Neurospora crassa Activating signal cointegrator 1 complex subunit 3 (NCU08267)

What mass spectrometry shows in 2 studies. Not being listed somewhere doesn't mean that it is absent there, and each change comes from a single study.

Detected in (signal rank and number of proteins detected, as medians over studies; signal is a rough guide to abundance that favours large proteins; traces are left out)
mycelium  #370 of 3600 (1 study)
conidia  #510 of 3600 (1 study)
cultured cells  #2000 of 3600 (1 study)